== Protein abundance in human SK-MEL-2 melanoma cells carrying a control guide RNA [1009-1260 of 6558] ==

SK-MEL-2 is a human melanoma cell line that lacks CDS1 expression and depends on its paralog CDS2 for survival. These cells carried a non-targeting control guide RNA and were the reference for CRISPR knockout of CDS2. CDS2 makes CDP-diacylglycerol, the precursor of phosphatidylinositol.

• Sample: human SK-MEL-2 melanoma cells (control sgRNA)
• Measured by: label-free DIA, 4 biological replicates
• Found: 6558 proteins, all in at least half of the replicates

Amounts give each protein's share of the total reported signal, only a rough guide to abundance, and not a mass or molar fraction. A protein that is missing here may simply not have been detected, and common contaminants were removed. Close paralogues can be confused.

CWC22 (Pre-mRNA-splicing factor CWC22 homolog): 0.017%; MAGED2 (Melanoma-associated antigen D2): 0.017%; STOM (Stomatin): 0.017%; RHEB (GTP-binding protein Rheb): 0.017%; RFC2 (Replication factor C subunit 2): 0.017%; EIF5B (Eukaryotic translation initiation factor 5B): 0.017%; TSPAN3 (Tetraspanin-3): 0.017%; PGM1 (Phosphoglucomutase-1): 0.017%; SEPTIN7 (Septin-7): 0.017%; TMEM97 (Sigma intracellular receptor 2): 0.017%; AIFM1 (Apoptosis-inducing factor 1, mitochondrial): 0.017%; WBP11 (WW domain-binding protein 11): 0.017%.
SFXN1 (Sideroflexin-1): 0.017%; CNOT1 (CCR4-NOT transcription complex subunit 1): 0.017%; ESD (S-formylglutathione hydrolase): 0.017%; PITHD1 (PITH domain-containing protein 1): 0.017%; GATD3 (Glutamine amidotransferase-like class 1 domain-containing protein 3, mitochondrial): 0.017%; MAGEC2 (Melanoma-associated antigen C2): 0.017%; RAB10 (Ras-related protein Rab-10): 0.017%; BPNT1 (3'(2'),5'-bisphosphate nucleotidase 1): 0.017%; AKR7A2 (Aflatoxin B1 aldehyde reductase member 2): 0.017%; LZTFL1 (Leucine zipper transcription factor-like protein 1): 0.017%; NDUFB4 (NADH dehydrogenase [ubiquinone] 1 beta subcomplex subunit 4): 0.017%; PSMG2 (Proteasome assembly chaperone 2): 0.017%.
COX7A2 (Cytochrome c oxidase subunit 7A2, mitochondrial): 0.017%; PUF60 (Poly(U)-binding-splicing factor PUF60): 0.017%; DDX19A (ATP-dependent RNA helicase DDX19A): 0.017%; SRP72 (Signal recognition particle subunit SRP72): 0.017%; PAIP1 (Polyadenylate-binding protein-interacting protein 1): 0.017%; RDX (Radixin): 0.017%; MTDH (Protein LYRIC): 0.017%; RDH11 (Retinol dehydrogenase 11): 0.017%; SNX3 (Sorting nexin-3): 0.017%; ABCF1 (ATP-binding cassette sub-family F member 1): 0.016%; PSMC6 (26S proteasome regulatory subunit 10B): 0.016%; MDM4 (Protein Mdm4): 0.016%.
ATXN2L (Ataxin-2-like protein): 0.016%; SPR (Sepiapterin reductase): 0.016%; MCM2 (DNA replication licensing factor MCM2): 0.016%; SCARB1 (Scavenger receptor class B member 1): 0.016%; CBX1 (Chromobox protein homolog 1): 0.016%; CYRIB (CYFIP-related Rac1 interactor B): 0.016%; POLR2H (DNA-directed RNA polymerases I, II, and III subunit RPABC3): 0.016%; KIF5B (Kinesin-1 heavy chain): 0.016%; PEA15 (Astrocytic phosphoprotein PEA-15): 0.016%; RRM2 (Ribonucleoside-diphosphate reductase subunit M2): 0.016%; SAFB (Scaffold attachment factor B1): 0.016%; GTPBP4 (GTP-binding protein 4): 0.016%.
ME2 (NAD-dependent malic enzyme, mitochondrial): 0.016%; DBNL (Drebrin-like protein): 0.016%; EPS8 (Epidermal growth factor receptor kinase substrate 8): 0.016%; PPAT (Amidophosphoribosyltransferase): 0.016%; AFG3L2 (Mitochondrial inner membrane m-AAA protease component AFG3L2): 0.016%; VRK1 (Serine/threonine-protein kinase VRK1): 0.016%; CAST (Calpastatin): 0.016%; BZW2 (eIF5-mimic protein 1): 0.016%; SMC4 (Structural maintenance of chromosomes protein 4): 0.016%; RFC4 (Replication factor C subunit 4): 0.016%; VPS29 (Vacuolar protein sorting-associated protein 29): 0.016%; MSH2 (DNA mismatch repair protein Msh2): 0.016%.
SNRPD3 (Small nuclear ribonucleoprotein Sm D3): 0.016%; BTF3L4 (Transcription factor BTF3 homolog 4): 0.016%; CORO1B (Coronin-1B): 0.016%; GBA1 (Lysosomal acid glucosylceramidase): 0.016%; SNRPD1 (Small nuclear ribonucleoprotein Sm D1): 0.016%; EDC3 (Enhancer of mRNA-decapping protein 3): 0.016%; PPTC7 (Protein phosphatase PTC7 homolog): 0.016%; HGS (Hepatocyte growth factor-regulated tyrosine kinase substrate): 0.016%; OCIAD1 (OCIA domain-containing protein 1): 0.016%; PMPCB (Mitochondrial-processing peptidase subunit beta): 0.016%; SAE1 (SUMO-activating enzyme subunit 1): 0.016%; PEPD (Xaa-Pro dipeptidase): 0.016%.
HDLBP (Vigilin): 0.016%; STAU1 (Double-stranded RNA-binding protein Staufen homolog 1): 0.016%; ALDH1B1 (Aldehyde dehydrogenase X, mitochondrial): 0.016%; EIF2A (Eukaryotic translation initiation factor 2A): 0.016%; RO60 (RNA-binding protein RO60): 0.016%; VBP1 (Prefoldin subunit 3): 0.016%; DKC1 (H/ACA ribonucleoprotein complex subunit DKC1): 0.016%; EMG1 (Ribosomal RNA small subunit methyltransferase NEP1): 0.016%; GMPPB (Mannose-1-phosphate guanylyltransferase catalytic subunit beta): 0.016%; SRP54 (Signal recognition particle subunit SRP54): 0.016%; SMAP (Small acidic protein): 0.016%; RHOT2 (Mitochondrial Rho GTPase 2): 0.015%.
AP2M1 (AP-2 complex subunit mu): 0.015%; CAD (Multifunctional protein CAD): 0.015%; LSM6 (U6 snRNA-associated Sm-like protein LSm6): 0.015%; ARHGEF2 (Rho guanine nucleotide exchange factor 2): 0.015%; DDX6 (Probable ATP-dependent RNA helicase DDX6): 0.015%; EBNA1BP2 (Probable rRNA-processing protein EBP2): 0.015%; RRP9 (U3 small nucleolar RNA-interacting protein 2): 0.015%; CLUH (Clustered mitochondria protein homolog): 0.015%; GPS1 (COP9 signalosome complex subunit 1): 0.015%; EIF4E (Eukaryotic translation initiation factor 4E): 0.015%; AIMP2 (Aminoacyl tRNA synthase complex-interacting multifunctional protein 2): 0.015%; NDUFS2 (NADH dehydrogenase [ubiquinone] iron-sulfur protein 2, mitochondrial): 0.015%.
HK2 (Hexokinase-2): 0.015%; VTA1 (Vacuolar protein sorting-associated protein VTA1 homolog): 0.015%; CAPNS1 (Calpain small subunit 1): 0.015%; ETHE1 (Persulfide dioxygenase ETHE1, mitochondrial): 0.015%; NDUFC2 (NADH dehydrogenase [ubiquinone] 1 subunit C2): 0.015%; NSA2 (Ribosome biogenesis protein NSA2 homolog): 0.015%; FDFT1 (Squalene synthase): 0.015%; ANXA11 (Annexin A11): 0.015%; SNX5 (Sorting nexin-5): 0.015%; ZNF207 (BUB3-interacting and GLEBS motif-containing protein ZNF207): 0.015%; DHX30 (ATP-dependent RNA helicase DHX30): 0.015%; WDR77 (Methylosome protein WDR77): 0.015%.
COX6B1 (Cytochrome c oxidase subunit 6B1): 0.015%; DLAT (Dihydrolipoyllysine-residue acetyltransferase component of pyruvate dehydrogenase complex, mitochondrial): 0.015%; LSG1 (Large subunit GTPase 1 homolog): 0.015%; ESYT2 (Extended synaptotagmin-2): 0.015%; TGM2 (Protein-glutamine gamma-glutamyltransferase 2): 0.015%; SRPRA (Signal recognition particle receptor subunit alpha): 0.015%; TMX3 (Protein disulfide-isomerase TMX3): 0.015%; SRRT (Serrate RNA effector molecule homolog): 0.015%; SIGMAR1 (Sigma non-opioid intracellular receptor 1): 0.015%; MSH6 (DNA mismatch repair protein Msh6): 0.015%; GGCT (Gamma-glutamylcyclotransferase): 0.015%; NAA50 (N-alpha-acetyltransferase 50): 0.015%.
NRAS (GTPase NRas): 0.015%; PMPCA (Mitochondrial-processing peptidase subunit alpha): 0.015%; WDR3 (WD repeat-containing protein 3): 0.015%; HNRNPUL1 (Heterogeneous nuclear ribonucleoprotein U-like protein 1): 0.015%; TRPV2 (Transient receptor potential cation channel subfamily V member 2): 0.015%; LUC7L2 (Putative RNA-binding protein Luc7-like 2): 0.015%; SVIP (Small VCP/p97-interacting protein): 0.015%; MBOAT7 (Membrane-bound acylglycerophosphatidylinositol O-acyltransferase MBOAT7): 0.015%; SLC25A4 (ADP/ATP translocase 1): 0.015%; WBP2 (WW domain-binding protein 2): 0.015%; TSPO (Translocator protein): 0.015%; RPL37A (Large ribosomal subunit protein eL43): 0.015%.
EIF1AY/EIF1AX (Eukaryotic translation initiation factor 1A, Y-chromosomal): 0.015%; NDUFA13 (NADH dehydrogenase [ubiquinone] 1 alpha subcomplex subunit 13): 0.015%; GCC2 (GRIP and coiled-coil domain-containing protein 2): 0.015%; DYNC1I2 (Cytoplasmic dynein 1 intermediate chain 2): 0.015%; SNRPB2 (U2 small nuclear ribonucleoprotein B''): 0.015%; ATP6V1E1 (V-type proton ATPase subunit E 1): 0.015%; UBE2T (Ubiquitin-conjugating enzyme E2 T): 0.015%; GGH (Gamma-glutamyl hydrolase): 0.015%; SKIC8 (Superkiller complex protein 8): 0.015%; EHD1 (EH domain-containing protein 1): 0.015%; PPIF (Peptidyl-prolyl cis-trans isomerase F, mitochondrial): 0.015%; UBE2V2 (Ubiquitin-conjugating enzyme E2 variant 2): 0.015%.
PRAF2 (PRA1 family protein 2): 0.015%; MYOF (Myoferlin): 0.015%; NSFL1C (NSFL1 cofactor p47): 0.015%; PDLIM5 (PDZ and LIM domain protein 5): 0.015%; POLR2E (DNA-directed RNA polymerases I, II, and III subunit RPABC1): 0.014%; IDH3B (Isocitrate dehydrogenase [NAD] subunit beta, mitochondrial): 0.014%; RPL22L1 (Ribosomal protein eL22-like): 0.014%; CD47 (Leukocyte surface antigen CD47): 0.014%; RBM25 (RNA-binding protein 25): 0.014%; ROMO1 (Reactive oxygen species modulator 1): 0.014%; SMARCA5 (SWI/SNF-related matrix-associated actin-dependent regulator of chromatin subfamily A member 5): 0.014%; ANXA7 (Annexin A7): 0.014%.
TRMT10C (tRNA methyltransferase 10 homolog C): 0.014%; DPM3 (Dolichol-phosphate mannosyltransferase subunit 3): 0.014%; MRPS6 (Small ribosomal subunit protein bS6m): 0.014%; SRBD1 (S1 RNA-binding domain-containing protein 1): 0.014%; USP10 (Ubiquitin carboxyl-terminal hydrolase 10): 0.014%; UTP20 (Small subunit processome component 20 homolog): 0.014%; SF3A1 (Splicing factor 3A subunit 1): 0.014%; MAD2L1 (Mitotic spindle assembly checkpoint protein MAD2A): 0.014%; RPL26L1 (Ribosomal protein uL24-like): 0.014%; H2AC11/H2AC20/H2AC18/… (Histone H2A type 1): 0.014%; AGK (Acylglycerol kinase, mitochondrial): 0.014%; ATAD3A (ATPase family AAA domain-containing protein 3A): 0.014%.
EFHD2 (EF-hand domain-containing protein D2): 0.014%; SAR1A (Small COPII coat GTPase SAR1A): 0.014%; METAP1 (Methionine aminopeptidase 1): 0.014%; CSNK2A1 (Casein kinase II subunit alpha): 0.014%; TOMM70 (Mitochondrial import receptor subunit TOM70): 0.014%; SMU1 (WD40 repeat-containing protein SMU1): 0.014%; UMPS (Uridine 5'-monophosphate synthase): 0.014%; PES1 (Pescadillo homolog): 0.014%; PBDC1 (Protein PBDC1): 0.014%; SEC31A (Protein transport protein Sec31A): 0.014%; FADD (FAS-associated death domain protein): 0.014%; TUBB2A (Tubulin beta-2A chain): 0.014%.
NUP85 (Nuclear pore complex protein Nup85): 0.014%; NDUFB6 (NADH dehydrogenase [ubiquinone] 1 beta subcomplex subunit 6): 0.014%; ACSL4/ACSL3 (Long-chain-fatty-acid--CoA ligase 4): 0.014%; SNRPC (U1 small nuclear ribonucleoprotein C): 0.014%; PSMD7 (26S proteasome non-ATPase regulatory subunit 7): 0.014%; GTF2I (General transcription factor II-I): 0.014%; SDCBP (Syntenin-1): 0.014%; NUTF2 (Nuclear transport factor 2): 0.014%; BID (BH3-interacting domain death agonist): 0.014%; VASP (Vasodilator-stimulated phosphoprotein): 0.014%; TOR1AIP1 (Torsin-1A-interacting protein 1): 0.014%; CHMP2A (Charged multivesicular body protein 2a): 0.014%.
SEC23B (Protein transport protein Sec23B): 0.014%; MAT1A (S-adenosylmethionine synthase isoform type-1): 0.014%; SNRNP40 (U5 small nuclear ribonucleoprotein 40 kDa protein): 0.014%; COLGALT1 (Procollagen galactosyltransferase 1): 0.014%; NIT2 (Omega-amidase NIT2): 0.014%; AK6 (Adenylate kinase isoenzyme 6): 0.014%; SH3BGRL (Adapter SH3BGRL): 0.014%; DHCR24 (Delta(24)-sterol reductase): 0.014%; NUP153 (Nuclear pore complex protein Nup153): 0.014%; TPR (Nucleoprotein TPR): 0.014%; SLC25A11 (Mitochondrial 2-oxoglutarate/malate carrier protein): 0.014%; AKR1A1 (Aldo-keto reductase family 1 member A1): 0.014%.
SF1 (Splicing factor 1): 0.013%; CLTB (Clathrin light chain B): 0.013%; UGGT1 (UDP-glucose:glycoprotein glucosyltransferase 1): 0.013%; NDUFAF2 (NADH dehydrogenase [ubiquinone] 1 alpha subcomplex assembly factor 2): 0.013%; RNMT (mRNA cap guanine-N(7) methyltransferase): 0.013%; U2SURP (U2 snRNP-associated SURP motif-containing protein): 0.013%; GLOD4 (Glyoxalase domain-containing protein 4): 0.013%; EIF3J (Eukaryotic translation initiation factor 3 subunit J): 0.013%; MGST1 (Microsomal glutathione S-transferase 1): 0.013%; GRHPR (Glyoxylate reductase/hydroxypyruvate reductase): 0.013%; PPIH (Peptidyl-prolyl cis-trans isomerase H): 0.013%; SNRPA (U1 small nuclear ribonucleoprotein A): 0.013%.
DENR (Density-regulated protein): 0.013%; UACA (Uveal autoantigen with coiled-coil domains and ankyrin repeats): 0.013%; PDE12 (2',5'-phosphodiesterase 12): 0.013%; RFX1 (MHC class II regulatory factor RFX1): 0.013%; IARS2 (Isoleucine--tRNA ligase, mitochondrial): 0.013%; TMEM43 (Transmembrane protein 43): 0.013%; TSR1 (Pre-rRNA-processing protein TSR1 homolog): 0.013%; RABGGTB (Geranylgeranyl transferase type-2 subunit beta): 0.013%; HEXIM1 (Protein HEXIM1): 0.013%; SUCLG2 (Succinate--CoA ligase [GDP-forming] subunit beta, mitochondrial): 0.013%; CIRBP (Cold-inducible RNA-binding protein): 0.013%; TOMM34 (Mitochondrial import receptor subunit TOM34): 0.013%.
DCTPP1 (dCTP pyrophosphatase 1): 0.013%; AASDHPPT (L-aminoadipate-semialdehyde dehydrogenase-phosphopantetheinyl transferase): 0.013%; LIMS1 (LIM and senescent cell antigen-like-containing domain protein 1): 0.013%; TM9SF4 (Transmembrane 9 superfamily member 4): 0.013%; AGFG1 (Arf-GAP domain and FG repeat-containing protein 1): 0.013%; TRO/MAGED2 (Trophinin): 0.013%; MAP2K1 (Dual specificity mitogen-activated protein kinase kinase 1): 0.013%; FAM98B (Protein FAM98B): 0.013%; TIMM44 (Mitochondrial import inner membrane translocase subunit TIM44): 0.013%; VAPB (Vesicle-associated membrane protein-associated protein B/C): 0.013%; PABPN1 (Polyadenylate-binding protein 2): 0.013%; KIF2A (Kinesin-like protein KIF2A): 0.013%.
SF3B6 (Splicing factor 3B subunit 6): 0.013%; LRBA (Lipopolysaccharide-responsive and beige-like anchor protein): 0.013%; UBE2E1/UBE2E3/UBE2E2 (Ubiquitin-conjugating enzyme E2 E1): 0.013%; PON2 (Serum paraoxonase/arylesterase 2): 0.013%; TBCB (Tubulin-folding cofactor B): 0.013%; CNN2 (Calponin-2): 0.013%; NUP205 (Nuclear pore complex protein Nup205): 0.013%; QKI (KH domain-containing RNA-binding protein QKI): 0.013%; WDR18 (WD repeat-containing protein 18): 0.013%; UBA6 (Ubiquitin-like modifier-activating enzyme 6): 0.013%; ECH1 (Delta(3,5)-Delta(2,4)-dienoyl-CoA isomerase, mitochondrial): 0.013%; PAPSS1 (Bifunctional 3'-phosphoadenosine 5'-phosphosulfate synthase 1): 0.013%.